Arabidopsis thaliana leaf apoplast proteins after Albugo candida Nc2 infection compared with uninfected leaves [1-111 of 222]

Albugo candida is an obligate biotrophic oomycete causing white rust. It secretes proteins into the leaf apoplast, the space between plant cells, where it competes with other leaf microbes. Apoplastic fluid from Arabidopsis leaves 10 days after inoculation with isolate Nc2 was compared with fluid from uninfected leaves, using dimethyl labelling and searches against host and Albugo proteomes.

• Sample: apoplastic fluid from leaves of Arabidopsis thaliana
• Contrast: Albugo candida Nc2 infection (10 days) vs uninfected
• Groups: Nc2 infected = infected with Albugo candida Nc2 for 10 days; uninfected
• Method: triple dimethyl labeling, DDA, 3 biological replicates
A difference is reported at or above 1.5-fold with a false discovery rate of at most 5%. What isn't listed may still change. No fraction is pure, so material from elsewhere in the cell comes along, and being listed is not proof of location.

Of 1631 proteins compared, 203 were higher and 19 lower in “Nc2 infected” than in “uninfected”.

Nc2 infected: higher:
• CCI44713.1 unnamed protein product from Albugo candida — 75x, q=0.007
• At2g43580 Endochitinase At2g43580 from Arabidopsis thaliana — 64x, q=0.007
• CCI44717.1 unnamed protein product from Albugo candida — 55x, q=0.007
• RNS1 Ribonuclease 1 from Arabidopsis thaliana — 40x, q=0.007
• CCI46313.1 unnamed protein product from Albugo candida — 36x, q=0.008
• CCI50282.1 unnamed protein product from Albugo candida — 33x, q=0.007
• CCI46088.1 unnamed protein product from Albugo candida — 33x, q=0.008
• CCI45040.1 unnamed protein product from Albugo candida — 31x, q=0.007
• CCI39981.1 unnamed protein product from Albugo candida — 29x, q=0.007
• CHI-B Basic endochitinase B from Arabidopsis thaliana — 28x, q=0.007
• CCI46204.1 unnamed protein product from Albugo candida — 28x, q=0.007
• CCI42480.1 unnamed protein product from Albugo candida — 28x, q=0.007
• CCI10223.1 unnamed protein product from Albugo candida — 27x, q=0.007
• CCI46013.1 unnamed protein product from Albugo candida — 26x, q=0.01
• CCI39712.1 unnamed protein product from Albugo candida — 25x, q=0.007
• CCI39954.1 unnamed protein product from Albugo candida — 25x, q=0.007
• LEC Lectin-like protein LEC from Arabidopsis thaliana — 25x, q=0.007
• CCI41093.1 unnamed protein product from Albugo candida — 24x, q=0.007
• CCI39708.1 unnamed protein product from Albugo candida — 23x, q=0.007
• At2g43590 Endochitinase At2g43590 from Arabidopsis thaliana — 23x, q=0.007
• CCI40267.1 unnamed protein product from Albugo candida — 22x, q=0.007
• CCI11496.1 unnamed protein product from Albugo candida — 22x, q=0.01
• CCI49767.1 unnamed protein product from Albugo candida — 22x, q=0.01
• CCI10365.1 unnamed protein product from Albugo candida — 21x, q=0.008
• CCI48161.1 unnamed protein product from Albugo candida — 21x, q=0.007
• CCI49436.1 unnamed protein product from Albugo candida — 21x, q=0.007
• CCI11650.1 unnamed protein product from Albugo candida — 21x, q=0.007
• CCI43949.1 unnamed protein product from Albugo candida — 21x, q=0.007
• CCI41081.1 unnamed protein product from Albugo candida — 21x, q=0.007
• CCI40932.1 unnamed protein product from Albugo candida — 20x, q=0.007
• CCI46539.1 unnamed protein product from Albugo candida — 19x, q=0.03
• CCI48896.1 unnamed protein product from Albugo candida — 19x, q=0.008
• At3g16530 Lectin-like protein At3g16530 from Arabidopsis thaliana — 19x, q=0.007
• PER71 Peroxidase 71 from Arabidopsis thaliana — 18x, q=0.007
• CCI42622.1 unnamed protein product from Albugo candida — 18x, q=0.01
• CCI49997.1 unnamed protein product from Albugo candida — 18x, q=0.007
• CCI45231.1 unnamed protein product from Albugo candida — 18x, q=0.007
• CCI41361.1 unnamed protein product from Albugo candida — 18x, q=0.03
• CCI42280.1 unnamed protein product from Albugo candida — 18x, q=0.01
• CCI10141.1 unnamed protein product from Albugo candida — 18x, q=0.007
• CCI40931.1 unnamed protein product from Albugo candida — 17x, q=0.02
• CCI42115.1 unnamed protein product from Albugo candida — 17x, q=0.01
• CCI11790.1 unnamed protein product from Albugo candida — 17x, q=0.02
• CCI48599.1 unnamed protein product from Albugo candida — 17x, q=0.007
• CCI40616.1 unnamed protein product from Albugo candida — 17x, q=0.007
• At5g43570 Serine protease inhibitor, potato inhibitor I-type family protein from Arabidopsis thaliana — 17x, q=0.01
• HEL Hevein-like preproprotein from Arabidopsis thaliana — 16x, q=0.007
• PME17 Probable pectinesterase/pectinesterase inhibitor 17 from Arabidopsis thaliana — 16x, q=0.007
• CCI11048.1 unnamed protein product from Albugo candida — 16x, q=0.03
• CCI46471.1 unnamed protein product from Albugo candida — 15x, q=0.007
• CCI10254.1 unnamed protein product from Albugo candida — 15x, q=0.01
• CCI11441.1 unnamed protein product from Albugo candida — 15x, q=0.01
• At4g16260 Probable glucan endo-1,3-beta-glucosidase At4g16260 from Arabidopsis thaliana — 14x, q=0.007
• CCI46414.1 unnamed protein product from Albugo candida — 14x, q=0.02
• CCI39986.1 unnamed protein product from Albugo candida — 14x, q=0.007
• CCI45607.1 unnamed protein product from Albugo candida — 14x, q=0.01
• CCI46091.1 unnamed protein product from Albugo candida — 14x, q=0.02
• AlNc14C92G5761;CCI43377.1 from Albugo candida — 14x, q=0.02
• At2g14610 Pathogenesis-related protein 1 from Arabidopsis thaliana — 14x, q=0.008
• CCI48939.1 unnamed protein product from Albugo candida — 13x, q=0.02
• CCI41416.1 unnamed protein product from Albugo candida — 13x, q=0.008
• CCI44546.1 unnamed protein product from Albugo candida — 13x, q=0.01
• CCI44403.1 unnamed protein product from Albugo candida — 13x, q=0.02
• FOX1 Berberine bridge enzyme-like 3 from Arabidopsis thaliana — 13x, q=0.01
• PER50 Peroxidase 50 from Arabidopsis thaliana — 13x, q=0.007
• CCI48921.1 unnamed protein product from Albugo candida — 13x, q=0.02
• CCI49829.1 unnamed protein product from Albugo candida — 12x, q=0.007
• CCI39538.1 unnamed protein product from Albugo candida — 12x, q=0.008
• At1g30700 Berberine bridge enzyme-like 8 from Arabidopsis thaliana — 12x, q=0.007
• CCI41464.1 unnamed protein product from Albugo candida — 12x, q=0.01
• CCI49446.1 unnamed protein product from Albugo candida — 12x, q=0.007
• CCI41873.1 unnamed protein product from Albugo candida — 12x, q=0.008
• CCI39711.1 unnamed protein product from Albugo candida — 12x, q=0.03
• CHI Endochitinase CHI from Arabidopsis thaliana — 12x, q=0.02
• CCI44051.1 unnamed protein product from Albugo candida — 12x, q=0.02
• CCI42112.1 unnamed protein product from Albugo candida — 12x, q=0.02
• CCI41560.1 unnamed protein product from Albugo candida — 11x, q=0.007
• CCI42043.1 unnamed protein product from Albugo candida — 11x, q=0.007
• T30F21.20 AT1G78460 protein from Arabidopsis thaliana — 11x, q=0.01
• CCI50807.1 unnamed protein product, partial from Albugo candida — 11x, q=0.04
• GSTF2 Glutathione S-transferase F2 from Arabidopsis thaliana — 11x, q=0.01
• CCI45681.1 unnamed protein product from Albugo candida — 11x, q=0.007
• CCI49098.1 unnamed protein product from Albugo candida — 11x, q=0.02
• CCI39710.1 unnamed protein product from Albugo candida — 11x, q=0.01
• PER52 Peroxidase 52 from Arabidopsis thaliana — 11x, q=0.007
• BCB Blue copper protein from Arabidopsis thaliana — 11x, q=0.007
• CCI50425.1 unnamed protein product from Albugo candida — 10x, q=0.008
• CCI49653.1 unnamed protein product from Albugo candida — 10x, q=0.008
• At5g38900 FrnE protein-like from Arabidopsis thaliana — 10x, q=0.03
• CCI40112.1 unnamed protein product from Albugo candida — 10x, q=0.009
• At5g18470 Curculin-like (Mannose-binding) lectin family protein from Arabidopsis thaliana — 10x, q=0.01
• At5g19230 Uncharacterized GPI-anchored protein At5g19230 from Arabidopsis thaliana — 10x, q=0.008

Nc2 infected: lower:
• RPL36AA Large ribosomal subunit protein eL42z/eL42y — 4.3x, q=0.01
• GLN2 Glutamine synthetase, chloroplastic/mitochondrial — 4.3x, q=0.01
• TGG2 Myrosinase 2 — 3.7x, q=0.02
• At4g30310 FGGY family of carbohydrate kinase — 3.2x, q=0.02
• At3g26450 Major latex protein, putative — 3.1x, q=0.02
• FAB2 Stearoyl-[acyl-carrier-protein] 9-desaturase 7, chloroplastic — 3.1x, q=0.02
• NIR1 Ferredoxin--nitrite reductase, chloroplastic — 2.8x, q=0.04
• GLN1-2 Glutamine synthetase cytosolic isozyme 1-2 — 2.8x, q=0.03
• SDH Sorbitol dehydrogenase — 2.7x, q=0.03
• BCA2 Beta carbonic anhydrase 2, chloroplastic — 2.7x, q=0.04
• At4g39970 Haloacid dehalogenase-like hydrolase domain-containing protein At4g39970 — 2.6x, q=0.04
• LHCB1.2/LHCB1.1/LHCB1.3 Chlorophyll a-b binding protein 3, chloroplastic — 2.6x, q=0.04
• At5g17530 Phosphoglucosamine mutase family protein — 2.6x, q=0.04
• CAD9 Probable cinnamyl alcohol dehydrogenase 9 — 2.5x, q=0.04
• RPS10A/RPS10C Small ribosomal subunit protein eS10z — 2.5x, q=0.05
• GAPA2 Glyceraldehyde-3-phosphate dehydrogenase GAPA2, chloroplastic — 2.5x, q=0.05
• GLYR1 Glyoxylate/succinic semialdehyde reductase 1 — 2.4x, q=0.05
• RPS5A/RPS5B Small ribosomal subunit protein uS7z — 2.3x, q=0.04
• RPS25E/RPS25A Small ribosomal subunit protein eS25w — 2.3x, q=0.04

The largest increases are mostly unnamed Albugo proteins, whose very high folds reflect near-absence from uninfected leaves. They are joined by host defence proteins such as endochitinases At2g43580, At2g43590 and basic chitinase CHI-B, ribonuclease RNS1 and lectin-like protein LEC. The modest decreases fall mainly on chloroplast proteins (glutamine synthetase GLN2, nitrite reductase, GAPA2, LHCB) and ribosomal proteins; because these are intracellular proteins that leak into apoplastic fluid, their drop may reflect changes in leaf tissue or in leakage rather than in secretion.